MRPL35 – 39S ribosomal protein L35, mitochondrial in Gallus gallus

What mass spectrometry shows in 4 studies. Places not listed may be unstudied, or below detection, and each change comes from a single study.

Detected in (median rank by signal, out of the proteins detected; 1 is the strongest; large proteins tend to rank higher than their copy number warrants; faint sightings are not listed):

- liver: no. 2200 of 5300 (1 study)
- chondrogenic micromass culture: no. 2600 of 5900 (1 study)
- midbrain: no. 3100 of 5800 (1 study)
- DT40 cells: no. 3800 of 6100 (1 study)

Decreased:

- day 15 vs day 1 of chondrogenic culture, in chondrogenic micromass cultures from chicken embryonic limb bud chondroprogenitor cells: 1.9-fold (n=3)